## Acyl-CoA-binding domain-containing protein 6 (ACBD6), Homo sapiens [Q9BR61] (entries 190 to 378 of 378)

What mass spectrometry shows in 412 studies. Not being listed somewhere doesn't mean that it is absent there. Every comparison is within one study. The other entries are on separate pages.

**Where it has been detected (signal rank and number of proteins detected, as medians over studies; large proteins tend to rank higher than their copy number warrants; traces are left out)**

cerebral organoids	no. 4000 of 6800 (5 studies, 2800 to 5200)
PANC-1 cells	no. 4100 of 7200 (4 studies, 3800 to 4700)
A549-ACE2 cells	no. 3800 of 6000 (2 studies, 3400 to 4300)
Calu-3 cells (Homo sapiens with Severe acute respiratory syndrome coronavirus 2)	no. 4200 of 7400 (3 studies, 3800 to 5200)
pericytes	no. 4000 of 6500 (1 study)
medulloblastoma	no. 4300 of 7700 (2 studies, 4100 to 4500)
U1 cells (Homo sapiens with Human immunodeficiency virus 1)	no. 4000 of 6400 (1 study)
giant cell tumor of bone cells	no. 4200 of 7000 (1 study)
brain microvascular endothelial cells	no. 4000 of 6500 (2 studies, 3300 to 4800)
MDA-MB-468 cells	no. 4600 of 8800 (2 studies, 4200 to 5100)
RS4;11 cells	no. 3800 of 5800 (1 study)
WM239A cells	no. 4200 of 7200 (1 study)
RKO cells	no. 4200 of 7200 (2 studies, 4100 to 4400)
GP2d cells	no. 3900 of 6200 (1 study)
SW480 cells	no. 4400 of 7700 (4 studies, 2900 to 5200)
TIG-3 cells	no. 4100 of 6700 (1 study)
Flp-In T-REx 293 cells	no. 4600 of 8300 (1 study)
pluripotent stem cells	no. 3800 of 5600 (1 study)
mobilized peripheral blood CD34+ cells	no. 4600 of 8300 (1 study)
fibroblasts (Homo sapiens with Murine respirovirus)	no. 4300 of 7300 (1 study)
renal proximal tubular epithelial cells	no. 4400 of 7500 (1 study)
MD55A3 cells	no. 4400 of 7700 (1 study)
SK-MEL-28 cells	no. 5300 of 11000 (1 study)
HFFF2 cells	no. 4200 of 6700 (1 study)
QBI-293 cells	no. 4200 of 7000 (1 study)
GAMG cells	no. 4300 of 7000 (2 studies, 4200 to 4300)
LS1034 cells	no. 4500 of 7900 (1 study)
iPSC-derived neural cells	no. 4600 of 8300 (1 study)
foreskin fibroblasts	no. 4900 of 9000 (1 study)
MDA-MB-231-LM2 cells	no. 3800 of 5600 (1 study)
HAP1 cells	no. 4400 of 7200 (7 studies, 3300 to 5000)
skin tumor	no. 4100 of 6500 (1 study)
HT-1080 cells	no. 4300 of 6900 (2 studies, 2800 to 5800)
LP-1 cells	no. 4600 of 8100 (1 study)
OPM-2 cells	no. 4600 of 8100 (1 study)
heart left ventricle	no. 4300 of 6800 (2 studies, 3500 to 5000)
ovarian clear cell carcinoma cells	no. 4100 of 6100 (1 study)
Ewing sarcoma cells	no. 4400 of 7300 (1 study)
OCI-AML3 cells	no. 4000 of 6000 (1 study)
leukemic stem/progenitor cells	no. 4600 of 7800 (1 study)
AsPC-1 cells	no. 4300 of 6700 (1 study)
HFFF2 cells (Homo sapiens with Human betaherpesvirus 5)	no. 4300 of 6800 (1 study)
umbilical vein endothelial cells	no. 4200 of 6500 (1 study)
SW620 cells	no. 4300 of 6800 (1 study)
U2OS cells	no. 4600 of 7600 (7 studies, 2500 to 5600)
HT-29 cells	no. 5100 of 9100 (3 studies, 4800 to 6100)
microglia	no. 4500 of 7200 (1 study)
2-cell embryo	no. 4100 of 6100 (1 study)
OVCAR-8 cells	no. 4100 of 6000 (1 study)
SEM cells	no. 4800 of 8100 (1 study)
fibroblasts	no. 4500 of 7000 (2 studies, 4400 to 4600)
brain	no. 4200 of 6300 (1 study)
U251 cells	no. 4300 of 6600 (2 studies, 3200 to 5400)
mesangial cells	no. 4400 of 6800 (1 study)
COR-L24 cells	no. 4900 of 8500 (1 study)
A431 cells	no. 4800 of 8000 (2 studies, 4200 to 5400)
placenta barrier model	no. 4500 of 7000 (1 study)
DU145 cells	no. 4200 of 6200 (2 studies, 4200 to 4300)
Huh7 cells	no. 4900 of 8200 (5 studies, 3300 to 6800)
NALM-6 cells	no. 4900 of 8100 (1 study)
synovial fibroblasts	no. 4200 of 6000 (1 study)
trophectoderm-like cells	no. 5000 of 8600 (1 study)
iPSC-derived cardiac cells	no. 4500 of 6800 (1 study)
THP-1 macrophages	no. 4600 of 7100 (1 study)
BT-474 cells	no. 4200 of 6100 (3 studies, 2700 to 4600)
SKOV3-IP1 cells	no. 4300 of 6300 (1 study)
OECM-1 cells	no. 4500 of 6700 (1 study)
melanoma cells	no. 4800 of 7400 (1 study)
NCI-H1975 cells	no. 5000 of 7900 (1 study)
BJ-5ta cells	no. 4500 of 6400 (1 study)
skin organoid epidermis	no. 4700 of 7100 (1 study)
H441 cells	no. 4900 of 7700 (2 studies, 4400 to 5400)
CD34+ hematopoietic stem/progenitor cells	no. 4700 of 7000 (1 study)
fibroblasts (Homo sapiens with human cytomegalovirus)	no. 4600 of 6600 (1 study)
LPS141 cells	no. 4600 of 6600 (1 study)
THP-1 macrophages (Homo sapiens with Vaccinia virus)	no. 4800 of 7200 (1 study)
SK-MEL-2 cells	no. 5100 of 8000 (1 study)
KM12C cells	no. 4700 of 6800 (1 study)
prefrontal cortex	no. 5400 of 8500 (1 study)
A549 cells (Homo sapiens with Influenza A virus)	no. 5400 of 8600 (3 studies, 3400 to 6300)
lung	no. 5800 of 9800 (2 studies, 5700 to 5900)
head and neck squamous cell carcinoma tumor	no. 5700 of 9200 (1 study)
TT cells	no. 5300 of 8100 (1 study)
cholangiocytes	no. 5100 of 7500 (1 study)
BLM cells	no. 5200 of 7700 (1 study)
HMC3 cells	no. 5400 of 8200 (1 study)
LS180 cells	no. 6300 of 11000 (1 study)
SK-MEL-147 cells	no. 5400 of 8000 (1 study)
NCI-H929 cells	no. 5600 of 8500 (1 study)
T-REx-293 cells	no. 5800 of 8900 (1 study)
PC-3 cells	no. 5600 of 8300 (2 studies, 4900 to 6300)
kidney tubular epithelial cells	no. 6000 of 9200 (1 study)
mammary xenograft tumor (Homo sapiens with Mus musculus)	no. 5700 of 8300 (1 study)
cultured cancer cells	no. 5800 of 8300 (1 study)
HEK293 Flp-In cells	no. 5800 of 8400 (1 study)

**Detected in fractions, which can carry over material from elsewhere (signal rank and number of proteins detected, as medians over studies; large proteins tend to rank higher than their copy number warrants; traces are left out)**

angular gyrus, sarkosyl-insoluble fraction	no. 1800 of 7500 (1 study)

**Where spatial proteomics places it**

cytosol	U2OS cells, HEK293 cells, SGBS adipocytes, SGBS preadipocytes, iNeurons, CFBE41o- cells, A549 cells

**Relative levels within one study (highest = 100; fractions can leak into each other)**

haematopoietic and lymphoid cancer cell lines 100, kidney cancer cell lines 80, biliary tract cancer cell lines 78, urinary tract cancer cells 68, down to pleura cancer cell lines 40
T47D cells 100, MDA-MB-157 cells 96, SUM149PT cells 88, BT-20 cells 83, down to HCC1419 cells 51
embryonic stem cells 100, foreskin fibroblasts 62, embryoid bodies 55
UT-7 cells 100, U-937 cells 88, KG-1 cells 77, SKM-1 cells 69, down to MOLM-13 cells 24
Jurkat cells 100, MN-60 cells 92, TANOUE cells 90, MOLT-4 cells 84, down to NALM-16 cells 36
HEK293T cells 100, Jurkat cells 86, SK-N-AS cells 84, CAL-33 cells 46
PH5CH hepatocytes 100, HuH-6 cells 73, Hep3B cells 66, HLE cells 65, down to HepG2 cells 29
K562 cells 100, LPS141 cells 93, A431 cells 85, Jurkat cells 72, down to SK-MEL-147 cells 40
MIA PaCa-2 cells 100, Panc 10.05 cells 91, SW1990 cells 82, PANC-1 cells 69, down to HPAC cells 39
PH5CH cells 100, PH5CM-LTb1 cells 94, PH5CH-LTm cells 88, Huh-6 cells 73, down to HepG2 cells 29
fractions of neural stem cells: whole 100, cytosol 78, nucleus 47
K562 cells 100, NOMO-1 cells 56, MOLM-16 cells 48
fractions of HEK293T cells: whole 100, microsomes 55, REEP5-positive ER membrane vesicles 53

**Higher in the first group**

human A375 melanoma cells; A922500 (DGAT1 inhibitor, 72 h) vs untreated: 1.5-fold (n=3)
primary B cells isolated from human peripheral blood and cultured; EBV infection (2 days) vs uninfected: 1.9-fold (n=3)
primary B cells isolated from human peripheral blood and cultured; EBV infection (4 days) vs uninfected: 1.5-fold (n=3)
primary B cells isolated from human peripheral blood and cultured; EBV infection (7 days) vs uninfected: 1.4-fold (n=3)
primary B cells isolated from human peripheral blood and cultured; EBV infection (28 days) vs uninfected: 1.5-fold (n=3)
human HCC827 lung adenocarcinoma cells; gefitinib-resistant HCC827/GR vs parental HCC827: 1.5-fold (n=3)
crude chromatin fraction of human HEK293 cells; heat shock vs control: 4-fold (n=3)
crude chromatin fraction of human HEK293 cells; heat shock followed by recovery vs control: 3.2-fold (n=3)
human HEK293T cells; MLN4924 (2 µM, 24 h) vs DMSO: 1.6-fold (n=3)
human HEK293T cells; MG132 vs DMSO in complete medium: 1.5-fold (n=4)
proliferative early-passage human IMR90 lung fibroblasts; Inflachromene (5 days) vs untreated: 1.7-fold (n=3)
human induced pluripotent stem cells 201B7 vs human dermal fibroblasts HDF1388 in culture; iPSC 201B7 vs parental dermal fibroblasts: 1.6-fold (n=3)
human iPSC-derived (KOLF2.1J) neurons differentiated for 21 days; HSV-1 (MOI 0.1, 5 days) vs mock infection: 1.5-fold (n=3)
human iPSC-derived (KOLF2.1J) neurons differentiated for 21 days; HSV-1 (MOI 1, 5 days) vs mock infection: 1.5-fold (n=3)
human K029A melanoma cells; pitavastatin plus GGPP vs pitavastatin alone, in BRAF-inhibitor resistant cells: 1.6-fold (n=3)
liver tissue from patients with hepatocellular carcinoma; hepatocellular carcinoma tumor vs adjacent non-tumor tissue: 1.9-fold (n=124)
human ReNcell neural stem cells differentiated into neurons; day 18 vs day 0 of neuronal induction, 3D culture: 1.3-fold (n=2)
human SH-SY5Y neuroblastoma cells; differentiation for 10 days vs undifferentiated, wild type: 1.6-fold (n=3)
human U251 glioblastoma cells under continuous temozolomide treatment; temozolomide for 21 days vs untreated: 1.6-fold (n=5)

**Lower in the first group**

human A375 melanoma cells; riboflavin-deficient vs 1 µM riboflavin medium, 144 h: 1.6-fold (n=5)
human A549 lung epithelial cells; A. baumannii outer membrane vesicles (100 μg/ml, 3 h) vs PBS: 1.4-fold (n=5)
human BT474 breast cancer cells; 20 µM E2 vs untreated: 1.5-fold (n=4)
10-week cortical organoids differentiated from human induced pluripotent stem cells vs human induced pluripotent stem cells (UCLiOO017-A-1 line); cortical organoids (BrainPhys medium) vs undifferentiated iPSCs: 1.7-fold (n=3)
human DU145 prostate cancer cells; menadione vs untreated: 1.5-fold (n=4)
embryoid bodies differentiated from human hi12 iPSCs vs human hi12 induced pluripotent stem cells; embryoid bodies vs iPSCs: 2-fold (n=3)
embryoid bodies differentiated from human H9 embryonic stem cells vs human H9 embryonic stem cells; embryoid body differentiation vs undifferentiated stem cells: 1.5-fold (n=3)
embryoid bodies differentiated from human HS980 embryonic stem cells vs human HS980 embryonic stem cells; embryoid body differentiation vs undifferentiated stem cells: 1.7-fold (n=3)
human HEK293 cells; CC-885 (1 µM, 24 h) vs DMSO: 1.3-fold (n=3)
human HEK293T cells; chronic heat stress 39 °C for 1 day vs 37 °C, Hsp90α knockout: 2-fold (n=3)
human HEK293T cells; chronic heat stress 39 °C for 4 days vs 37 °C, Hsp90α knockout: 1.6-fold (n=3)
human HEK293T cells; chronic heat stress 39 °C for 1 day vs 37 °C, Hsp90β knockout: 2.1-fold (n=3)
human HL-60 acute myeloid leukemia cells; venetoclax-azacitidine resistant subline vs parental: 2-fold (n=4)
human HT-1080 fibrosarcoma cells; miR-940 overexpression vs control pre-miR transfection: 2.1-fold (n=4)
induced hepatocytes differentiated from human iPSCs in culture vs human induced pluripotent stem cells; induced hepatocytes vs iPSCs, both control: quantified only in iPSC control (n=5)
H9 human embryonic stem cells differentiating into induced neurons by NGN2 induction; day 2 vs day 0 of neuronal differentiation: 1.3-fold (n=2)
H9 human embryonic stem cells differentiating into induced neurons by NGN2 induction; day 4 vs day 0 of neuronal differentiation: 1.4-fold (n=2)
H9 human embryonic stem cells differentiating into induced neurons by NGN2 induction; day 6 vs day 0 of neuronal differentiation: 1.4-fold (n=2)
human KOLF2.1J iPSCs differentiated into neurons in culture; day 3 of neuronal differentiation vs undifferentiated iPSCs: 1.6-fold (n=5)
human KOLF2.1J iPSCs differentiated into neurons in culture; day 7 of neuronal differentiation vs undifferentiated iPSCs: 2-fold (n=5)
human NGN3-inducible iPSC-derived neurons (NGN3m line) differentiated in culture; day 3 vs day 0 of doxycycline-induced NGN3 differentiation: 1.7-fold (n=3)
human NGN3-inducible iPSC-derived neurons (NGN3m line) differentiated in culture; day 5 vs day 0 of doxycycline-induced NGN3 differentiation: 2-fold (n=3)
human Ff-I01 iPSCs differentiated into hepatocyte-like cells in 2D culture; day 4 of differentiation vs day 0 iPSCs: 2.3-fold (n=2)
human Ff-I01 iPSCs differentiated into hepatocyte-like cells in 2D culture; day 7 of differentiation vs day 0 iPSCs: 2.9-fold (n=3)
human Ff-I01 iPSCs differentiated into hepatocyte-like cells in 2D culture; day 9 of differentiation vs day 0 iPSCs: 3.1-fold (n=3)
human Ff-I01 iPSCs differentiated into hepatocyte-like cells in 2D culture; day 11 of differentiation vs day 0 iPSCs: 4.6-fold (n=3); this study has 3 more such comparisons
human LNCaP prostate cancer cells vs human RWPE-1 benign prostate epithelial cells; LNCaP prostate cancer cells vs benign RWPE-1 cells, both in MEM: 2.4-fold (n=3)
human LNCaP cells grown in charcoal-stripped serum medium; 10 nM R1881 vs ethanol vehicle: 2.2-fold (n=3)
human MCF-7 breast cancer cells FACS-sorted from 3D spheroids; co-culture with neural progenitor cells vs spheroids alone: 1.4-fold (n=4)
human MCF7 breast cancer cells; tamoxifen-resistant (TAMR) vs parental, both serum-starved and unstimulated: 2.4-fold (n=3)
human MDA-MB-231 breast cancer cells; palbociclib (7 days) vs DMSO, in serum-containing medium: 1.4-fold (n=2)
human MDA-MB-231 breast cancer cells; WEHI-092 (10 µM, 24 h) vs DMSO: 1.7-fold (n=5)
human MDA-MB-231 breast cancer cells; WEHI-092 (6 h) vs DMSO: 1.6-fold (n=5)
human MDA-MB-231 breast cancer cells; WEHI-092 (24 h) vs DMSO: 1.7-fold (n=5)
human MiaPaCa-2 pancreatic cancer cells; FT709 (10 µM, 24 h) vs DMSO: 1.6-fold (n=6)
human MM.1S multiple myeloma cells; YKL-06-102 (24 h) vs DMSO: 1.4-fold (n=2)
human NB1 neuroblastoma cells; ALKAL2 with lorlatinib vs ALKAL2 alone, 24 h: 1.3-fold (n=2)
pancreatic cells differentiated in vitro from human embryonic stem cell line HUES8; day 59 duct-like organoids vs day 13 pancreatic progenitors: 1.6-fold (n=3)
human PaTu-8902 pancreatic cancer cells; 5 uM brequinar (24 h) vs DMSO: 1.4-fold (n=3)
human PaTu-8902 pancreatic cancer cells; 500 nM brequinar (7 days) vs DMSO: 1.3-fold (n=3)
human PaTu-8988T pancreatic cancer cells; 5 uM brequinar (24 h) vs DMSO: 1.7-fold (n=3)
human RD-ES Ewing sarcoma cells with doxycycline-inducible EWSR1-FLI1 shRNA; doxycycline-induced EWSR1-FLI1 knockdown vs untreated: 1.7-fold (n=3)
human ReNcell neural stem cells differentiated into neurons; day 3 vs day 0 of neuronal induction, 2D culture: 1.6-fold (n=2)
human SEM B-cell acute lymphoblastic leukemia cells carrying an auxin-inducible degron on CTCF; CTCF degradation by IAA (24 h) vs untreated: 1.6-fold (n=3)
human SEM B-cell acute lymphoblastic leukemia cells carrying an auxin-inducible degron on CTCF; CTCF degradation by IAA (48 h) vs untreated: 1.7-fold (n=3)
in vitro differentiated human SGBS adipocytes; rosiglitazone vs DMSO (4 days): 2-fold (n=4)
patient-derived SU-DIPGXIII diffuse midline glioma cells; FB23-2 (8 µM, 24 h) vs DMSO: quantified only in DMSO control (n=3)
human SW1222 colorectal cancer cells; hypoxia vs normoxia, both at pH 7.4: 2-fold (n=3)
human SW1222 colorectal cancer cells; hypoxia vs normoxia, both at pH 6.4: 2.8-fold (n=3)
human SW1222 colorectal cancer cells; acidic pH 6.4 vs pH 7.4, both in hypoxia: 1.8-fold (n=3)

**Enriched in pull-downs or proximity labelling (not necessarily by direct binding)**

probe-labelled proteins enriched by NeutrAvidin pull-down from human Jurkat cells; probe 5d (2 µM, 1 h) vs DMSO: 11-fold (n=3)

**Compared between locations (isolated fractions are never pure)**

Homo sapiens CD4+ T cells; nucleus vs cytosol, resting cells: 3.1-fold lower (n=3)
Homo sapiens CD4+ T cells; membrane/organelle fraction vs cytosol, resting cells: 3-fold lower (n=3)
Homo sapiens; foreskin fibroblasts vs H9 embryonic stem cells: 1.6-fold lower (n=3)
Homo sapiens; foreskin fibroblasts vs HS980 embryonic stem cells: 1.5-fold lower (n=3)
human HEK293T cells expressing cleavable epitope-tagged REEP5; microsomes vs cell lysate: 1.7-fold lower (n=3)
Homo sapiens; HepG2 cells vs PH5CH hepatocytes: 3.6-fold lower (n=3)
Homo sapiens; HLE cells vs PH5CH hepatocytes: 1.5-fold lower (n=3)
human neural stem cells; nucleus vs whole cell input: 2.2-fold lower (n=4)
human neural stem cells; nucleus vs cytosol: 1.7-fold lower (n=4)